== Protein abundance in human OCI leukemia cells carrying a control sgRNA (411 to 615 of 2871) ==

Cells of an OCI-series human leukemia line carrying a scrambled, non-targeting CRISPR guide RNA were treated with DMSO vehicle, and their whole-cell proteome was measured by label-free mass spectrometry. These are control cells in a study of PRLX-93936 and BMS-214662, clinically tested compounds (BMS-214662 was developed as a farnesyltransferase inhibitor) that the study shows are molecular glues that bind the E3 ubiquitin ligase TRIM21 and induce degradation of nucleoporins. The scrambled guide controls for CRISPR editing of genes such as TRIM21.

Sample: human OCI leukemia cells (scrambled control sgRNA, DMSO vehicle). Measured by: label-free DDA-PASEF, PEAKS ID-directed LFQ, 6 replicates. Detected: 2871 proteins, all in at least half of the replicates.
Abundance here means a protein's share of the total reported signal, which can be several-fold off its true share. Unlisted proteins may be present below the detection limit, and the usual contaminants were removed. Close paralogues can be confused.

ANXA5 (Annexin A5) [P08758]: 480 ppm; RBBP7 (Histone-binding protein RBBP7) [Q16576]: 480 ppm; PSIP1 (PC4 and SFRS1-interacting protein) [O75475]: 470 ppm; PPA1 (Inorganic pyrophosphatase) [Q15181]: 470 ppm; ITGB2 (Integrin beta-2) [P05107]: 470 ppm; USP14 (Ubiquitin carboxyl-terminal hydrolase 14) [P54578]: 470 ppm; PSME2 (Proteasome activator complex subunit 2) [Q9UL46]: 470 ppm; PCNP (PEST proteolytic signal-containing nuclear protein) [Q8WW12]: 470 ppm; SUPT16H (FACT complex subunit SPT16) [Q9Y5B9]: 460 ppm; GRPEL1 (GrpE protein homolog 1, mitochondrial) [Q9HAV7]: 460 ppm; SRP9 (Signal recognition particle 9 kDa protein) [P49458]: 460 ppm; FKBP1B (Peptidyl-prolyl cis-trans isomerase FKBP1B) [P68106]: 460 ppm; RBMXL2 (RNA-binding motif protein, X-linked-like-2) [O75526]: 460 ppm; EIF5 (Eukaryotic translation initiation factor 5) [P55010]: 460 ppm; CSK (Tyrosine-protein kinase CSK) [P41240]: 450 ppm; CST7 (Cystatin-F) [O76096]: 450 ppm; PFKP (ATP-dependent 6-phosphofructokinase, platelet type) [Q01813]: 450 ppm; PABPC3 (Polyadenylate-binding protein 3) [Q9H361]: 450 ppm, seen in 3 of 6; GMPS (GMP synthase [glutamine-hydrolyzing]) [P49915]: 440 ppm; HSD17B4 (Peroxisomal multifunctional enzyme type 2) [P51659]: 440 ppm.
CAPZA1 (F-actin-capping protein subunit alpha-1) [P52907]: 440 ppm; POLR2H (DNA-directed RNA polymerases I, II, and III subunit RPABC3) [P52434]: 440 ppm; GMFG (Glia maturation factor gamma) [O60234]: 440 ppm; PSMC5 (26S proteasome regulatory subunit 8) [P62195]: 440 ppm; TOMM40 (Mitochondrial import receptor subunit TOM40 homolog) [O96008]: 440 ppm; ARPC2 (Actin-related protein 2/3 complex subunit 2) [O15144]: 430 ppm; SRSF3 (Serine/arginine-rich splicing factor 3) [P84103]: 430 ppm; NAA50 (N-alpha-acetyltransferase 50) [Q9GZZ1]: 430 ppm; CANX (Calnexin) [P27824]: 430 ppm; LMNB2 (Lamin-B2) [Q03252]: 430 ppm; EIF3I (Eukaryotic translation initiation factor 3 subunit I) [Q13347]: 430 ppm; EIF3D (Eukaryotic translation initiation factor 3 subunit D) [O15371]: 420 ppm; RPL27 (Large ribosomal subunit protein eL27) [P61353]: 420 ppm; YBX1 (Y-box-binding protein 1) [P67809]: 420 ppm; SF3B3 (Splicing factor 3B subunit 3) [Q15393]: 420 ppm; STRAP (Serine-threonine kinase receptor-associated protein) [Q9Y3F4]: 410 ppm; CLTA (Clathrin light chain A) [P09496]: 410 ppm; RPS23 (Small ribosomal subunit protein uS12) [P62266]: 410 ppm; RTCB (RNA-splicing ligase RtcB homolog) [Q9Y3I0]: 410 ppm; VDAC1 (Non-selective voltage-gated ion channel VDAC1) [P21796]: 410 ppm.
ATP6V1E1 (V-type proton ATPase subunit E 1) [P36543]: 410 ppm; PFDN2 (Prefoldin subunit 2) [Q9UHV9]: 410 ppm; PFKL (ATP-dependent 6-phosphofructokinase, liver type) [P17858]: 410 ppm; ATP5IF1 (ATPase inhibitor, mitochondrial) [Q9UII2]: 410 ppm; AIMP1 (Aminoacyl tRNA synthase complex-interacting multifunctional protein 1) [Q12904]: 410 ppm; PNP (Purine nucleoside phosphorylase) [P00491]: 400 ppm; YBX3 (Y-box-binding protein 3) [P16989]: 400 ppm; GNB2 (Guanine nucleotide-binding protein G(I)/G(S)/G(T) subunit beta-2) [P62879]: 400 ppm; COTL1 (Coactosin-like protein) [Q14019]: 400 ppm; PYGL (Glycogen phosphorylase, liver form) [P06737]: 400 ppm; FBL (rRNA 2'-O-methyltransferase fibrillarin) [P22087]: 400 ppm; AARS1 (Alanine--tRNA ligase, cytoplasmic) [P49588]: 400 ppm; YWHAB (14-3-3 protein beta/alpha) [P31946]: 400 ppm; PSMA7 (Proteasome subunit alpha type-7) [O14818]: 390 ppm; AIP (AH receptor-interacting protein) [O00170]: 390 ppm; TWF2 (Twinfilin-2) [Q6IBS0]: 390 ppm; CTSG (Cathepsin G) [P08311]: 390 ppm; FH (Fumarate hydratase, mitochondrial) [P07954]: 380 ppm; SETSIP (Protein SETSIP) [P0DME0]: 380 ppm; SF1 (Splicing factor 1) [Q15637]: 380 ppm.
ST13P4 (Putative protein FAM10A4) [Q8IZP2]: 380 ppm; EFTUD2 (116 kDa U5 small nuclear ribonucleoprotein component) [Q15029]: 380 ppm; LARS1 (Leucine--tRNA ligase, cytoplasmic) [Q9P2J5]: 380 ppm; RUVBL2 (RuvB-like 2) [Q9Y230]: 380 ppm; CNN2 (Calponin-2) [Q99439]: 370 ppm; PUF60 (Poly(U)-binding-splicing factor PUF60) [Q9UHX1]: 370 ppm; ADSS2 (Adenylosuccinate synthetase isozyme 2) [P30520]: 370 ppm; MYH11 (Myosin-11) [P35749]: 370 ppm; ACIN1 (Apoptotic chromatin condensation inducer in the nucleus) [Q9UKV3]: 370 ppm; CHORDC1 (Cysteine and histidine-rich domain-containing protein 1) [Q9UHD1]: 360 ppm; H1-3 (Histone H1.3) [P16402]: 360 ppm; PPP2R1A (Serine/threonine-protein phosphatase 2A 65 kDa regulatory subunit A alpha isoform) [P30153]: 360 ppm; DPYSL3 (Dihydropyrimidinase-related protein 3) [Q14195]: 360 ppm; SRPK1 (SRSF protein kinase 1) [Q96SB4]: 360 ppm; HNRNPUL1 (Heterogeneous nuclear ribonucleoprotein U-like protein 1) [Q9BUJ2]: 360 ppm; PNN (Pinin) [Q9H307]: 360 ppm; ILF3 (Interleukin enhancer-binding factor 3) [Q12906]: 350 ppm; ENY2 (Transcription and mRNA export factor ENY2) [Q9NPA8]: 350 ppm; ACTR2 (Actin-related protein 2) [P61160]: 350 ppm; AHSA1 (Activator of 90 kDa heat shock protein ATPase homolog 1) [O95433]: 350 ppm.
MYL6 (Myosin light polypeptide 6) [P60660]: 350 ppm; SF3B2 (Splicing factor 3B subunit 2) [Q13435]: 350 ppm; RPL9 (Large ribosomal subunit protein uL6) [P32969]: 350 ppm; SF3A3 (Splicing factor 3A subunit 3) [Q12874]: 350 ppm; MTPN (Myotrophin) [P58546]: 350 ppm; UBXN1 (UBX domain-containing protein 1) [Q04323]: 350 ppm; B2M (Beta-2-microglobulin) [P61769]: 340 ppm; NAPA (Alpha-soluble NSF attachment protein) [P54920]: 340 ppm; PFDN6 (Prefoldin subunit 6) [O15212]: 340 ppm; TACC3 (Transforming acidic coiled-coil-containing protein 3) [Q9Y6A5]: 340 ppm; NOP58 (Nucleolar protein 58) [Q9Y2X3]: 340 ppm; H2BC26 (Histone H2B type 3-B) [Q8N257]: 340 ppm; MANF (Mesencephalic astrocyte-derived neurotrophic factor) [P55145]: 340 ppm; PHB1 (Prohibitin 1) [P35232]: 340 ppm; SRSF5 (Serine/arginine-rich splicing factor 5) [Q13243]: 340 ppm; HP1BP3 (Heterochromatin protein 1-binding protein 3) [Q5SSJ5]: 340 ppm; ARPC3 (Actin-related protein 2/3 complex subunit 3) [O15145]: 330 ppm; GARS1 (Glycine--tRNA ligase) [P41250]: 330 ppm; SOD2 (Superoxide dismutase [Mn], mitochondrial) [P04179]: 330 ppm; ANXA1 (Annexin A1) [P04083]: 330 ppm.
CDC37 (Hsp90 co-chaperone Cdc37) [Q16543]: 330 ppm; ACOT7 (Cytosolic acyl coenzyme A thioester hydrolase) [O00154]: 330 ppm; KCNAB2 (Voltage-gated potassium channel subunit beta-2) [Q13303]: 330 ppm; GMFB (Glia maturation factor beta) [P60983]: 330 ppm; SMC4 (Structural maintenance of chromosomes protein 4) [Q9NTJ3]: 330 ppm; PRPS1 (Ribose-phosphate pyrophosphokinase 1) [P60891]: 330 ppm; PPP2R2A (Serine/threonine-protein phosphatase 2A 55 kDa regulatory subunit B alpha isoform) [P63151]: 330 ppm; STOML2 (Stomatin-like protein 2, mitochondrial) [Q9UJZ1]: 330 ppm; CAPZB (F-actin-capping protein subunit beta) [P47756]: 330 ppm; USP5 (Ubiquitin carboxyl-terminal hydrolase 5) [P45974]: 330 ppm; DARS1 (Aspartate--tRNA ligase, cytoplasmic) [P14868]: 330 ppm; ADAR (Double-stranded RNA-specific adenosine deaminase) [P55265]: 330 ppm; RPL37AP8 (Putative ribosomal protein eL43-like) [A6NKH3]: 320 ppm; VDAC3 (Non-selective voltage-gated ion channel VDAC3) [Q9Y277]: 320 ppm; ANP32B (Acidic leucine-rich nuclear phosphoprotein 32 family member B) [Q92688]: 320 ppm; DSTN (Destrin) [P60981]: 320 ppm; BOLA2 (BolA-like protein 2) [Q9H3K6]: 320 ppm; TARDBP (TAR DNA-binding protein 43) [Q13148]: 320 ppm; SRM (Spermidine synthase) [P19623]: 310 ppm; ECHS1 (Enoyl-CoA hydratase, mitochondrial) [P30084]: 310 ppm.
ACAT1 (Acetyl-CoA acetyltransferase, mitochondrial) [P24752]: 310 ppm; ATP6V1G1 (V-type proton ATPase subunit G 1) [O75348]: 310 ppm; SH3BGRL (Adapter SH3BGRL) [O75368]: 310 ppm; PSMD6 (26S proteasome non-ATPase regulatory subunit 6) [Q15008]: 310 ppm; PSMA2 (Proteasome subunit alpha type-2) [P25787]: 310 ppm; GLOD4 (Glyoxalase domain-containing protein 4) [Q9HC38]: 310 ppm; SCP2 (Sterol carrier protein 2) [P22307]: 310 ppm; ACADM (Medium-chain specific acyl-CoA dehydrogenase, mitochondrial) [P11310]: 310 ppm; DDX1 (ATP-dependent RNA helicase DDX1) [Q92499]: 310 ppm; PFDN5 (Prefoldin subunit 5) [Q99471]: 310 ppm; DNM2 (Dynamin-2) [P50570]: 310 ppm; DYNC1H1 (Cytoplasmic dynein 1 heavy chain 1) [Q14204]: 310 ppm; SARNP (SAP domain-containing ribonucleoprotein) [P82979]: 310 ppm; EIF2S2 (Eukaryotic translation initiation factor 2 subunit 2) [P20042]: 310 ppm; CTPS1 (CTP synthase 1) [P17812]: 310 ppm; RBX1 (E3 ubiquitin-protein ligase RBX1) [P62877]: 300 ppm; PSMC4 (26S proteasome regulatory subunit 6B) [P43686]: 300 ppm; CRIP1 (Cysteine-rich protein 1) [P50238]: 300 ppm; COPG1 (Coatomer subunit gamma-1) [Q9Y678]: 300 ppm; PPIH (Peptidyl-prolyl cis-trans isomerase H) [O43447]: 300 ppm.
HSPA4 (Heat shock 70 kDa protein 4) [P34932]: 300 ppm; TCERG1 (Transcription elongation regulator 1) [O14776]: 300 ppm; BZW2 (eIF5-mimic protein 1) [Q9Y6E2]: 300 ppm; NANS (N-acetylneuraminate-9-phosphate synthase) [Q9NR45]: 300 ppm; RPS27A (Ubiquitin-ribosomal protein eS31 fusion protein) [P62979]: 300 ppm; DDX46 (Probable ATP-dependent RNA helicase DDX46) [Q7L014]: 300 ppm; RPN2 (Dolichyl-diphosphooligosaccharide--protein glycosyltransferase subunit 2) [P04844]: 300 ppm; SAP18 (Histone deacetylase complex subunit SAP18) [O00422]: 300 ppm; UPF1 (Regulator of nonsense transcripts 1) [Q92900]: 300 ppm; RBBP4 (Histone-binding protein RBBP4) [Q09028]: 300 ppm; CKAP4 (Cytoskeleton-associated protein 4) [Q07065]: 290 ppm; DDX39A (ATP-dependent RNA helicase DDX39A) [O00148]: 290 ppm; PSMA3 (Proteasome subunit alpha type-3) [P25788]: 290 ppm; CDC5L (Cell division cycle 5-like protein) [Q99459]: 290 ppm; COX5A (Cytochrome c oxidase subunit 5A, mitochondrial) [P20674]: 290 ppm; RPS27 (Small ribosomal subunit protein eS27) [P42677]: 290 ppm; ZYX (Zyxin) [Q15942]: 280 ppm; PSMA4 (Proteasome subunit alpha type-4) [P25789]: 280 ppm; RARS1 (Arginine--tRNA ligase, cytoplasmic) [P54136]: 280 ppm; NOP2 (28S rRNA (cytosine(4447)-C(5))-methyltransferase) [P46087]: 280 ppm.
RNASET2 (Ribonuclease T2) [O00584]: 280 ppm; UQCRC2 (Cytochrome b-c1 complex subunit 2, mitochondrial) [P22695]: 280 ppm; SON (Protein SON) [P18583]: 280 ppm; NME2P1 (Putative nucleoside diphosphate kinase) [O60361]: 280 ppm; KIF2C (Kinesin-like protein KIF2C) [Q99661]: 280 ppm; ALDOC (Fructose-bisphosphate aldolase C) [P09972]: 280 ppm; UBE2L3 (Ubiquitin-conjugating enzyme E2 L3) [P68036]: 280 ppm; S100A6 (Protein S100-A6) [P06703]: 280 ppm; ADH5 (Alcohol dehydrogenase class-3) [P11766]: 280 ppm; SQOR (Sulfide:quinone oxidoreductase, mitochondrial) [Q9Y6N5]: 280 ppm; PDHB (Pyruvate dehydrogenase E1 component subunit beta, mitochondrial) [P11177]: 280 ppm; MSH2 (DNA mismatch repair protein Msh2) [P43246]: 280 ppm; NUDT5 (ADP-sugar pyrophosphatase) [Q9UKK9]: 270 ppm; ELAVL1 (ELAV-like protein 1) [Q15717]: 270 ppm; KPNA2 (Importin subunit alpha-1) [P52292]: 270 ppm; HK2 (Hexokinase-2) [P52789]: 270 ppm; CYCS (Cytochrome c) [P99999]: 270 ppm; PRPS1L1 (Ribose-phosphate pyrophosphokinase 3) [P21108]: 270 ppm; H2AX (Histone H2AX) [P16104]: 270 ppm; CAPRIN1 (Caprin-1) [Q14444]: 270 ppm.
SF3B5 (Splicing factor 3B subunit 5) [Q9BWJ5]: 270 ppm; DLD (Dihydrolipoyl dehydrogenase, mitochondrial) [P09622]: 270 ppm; CHCHD3 (MICOS complex subunit MIC19) [Q9NX63]: 270 ppm; SPART (Spartin) [Q8N0X7]: 270 ppm; ILKAP (Integrin-linked kinase-associated serine/threonine phosphatase 2C) [Q9H0C8]: 270 ppm; PALM2AKAP2 (PALM2-AKAP2 fusion protein) [Q9Y2D5]: 270 ppm; TXLNA (Alpha-taxilin) [P40222]: 270 ppm; HSD17B10 (3-hydroxyacyl-CoA dehydrogenase type-2) [Q99714]: 270 ppm; LIG1 (DNA ligase 1) [P18858]: 270 ppm; DNAJA1 (DnaJ homolog subfamily A member 1) [P31689]: 270 ppm; SMARCC1 (SWI/SNF complex subunit SMARCC1) [Q92922]: 260 ppm; PSME1 (Proteasome activator complex subunit 1) [Q06323]: 260 ppm; PCMT1 (Protein-L-isoaspartate(D-aspartate) O-methyltransferase) [P22061]: 260 ppm; ACOT13 (Acyl-coenzyme A thioesterase 13) [Q9NPJ3]: 260 ppm; WIPF1 (WAS/WASL-interacting protein family member 1) [O43516]: 260 ppm; THRAP3 (Thyroid hormone receptor-associated protein 3) [Q9Y2W1]: 260 ppm; PCLAF (PCNA-associated factor) [Q15004]: 260 ppm; UFC1 (Ubiquitin-fold modifier-conjugating enzyme 1) [Q9Y3C8]: 260 ppm; SNU13 (NHP2-like protein 1) [P55769]: 260 ppm; ACAA2 (3-ketoacyl-CoA thiolase, mitochondrial) [P42765]: 260 ppm.
SF3A1 (Splicing factor 3A subunit 1) [Q15459]: 260 ppm; CSE1L (Exportin-2) [P55060]: 260 ppm; DDX17 (Probable ATP-dependent RNA helicase DDX17) [Q92841]: 250 ppm; CELF2 (CUGBP Elav-like family member 2) [O95319]: 250 ppm; ATP5F1C (ATP synthase F(1) complex subunit gamma, mitochondrial) [P36542]: 250 ppm.